HSPB8 (Heat shock protein family B (small) member 8), Sus scrofa

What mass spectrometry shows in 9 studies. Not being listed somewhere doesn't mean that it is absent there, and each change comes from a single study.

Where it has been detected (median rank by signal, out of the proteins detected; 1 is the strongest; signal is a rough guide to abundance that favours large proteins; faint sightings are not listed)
longissimus dorsi muscle  #790 of 5100 (1 study)
skeletal muscle  #510 of 780 (1 study)
heart  #900 of 2400 (1 study)
heart left ventricle  #920 of 2400 (2 studies, 740 to 1100)
fermented sausage (Sus scrofa with Lactococcus lactis)  #1000 of 1900 (1 study)
right atrium  #2900 of 5200 (1 study)
left ventricle  #2900 of 5000 (1 study)
left atrium  #3000 of 5200 (1 study)
right ventricle  #3000 of 5000 (1 study)
pancreas  #3400 of 6000 (1 study)
caudate nucleus  #3500 of 5100 (1 study)

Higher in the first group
6 months vs 0 months old, large-body Lijiang pigs, in longissimus dorsi muscle of large-body Lijiang pigs: 1.8× (n=3)
6 months vs 0 months old, small-body Lijiang pigs, in longissimus dorsi muscle of small-body Lijiang pigs: 2.6× (n=3)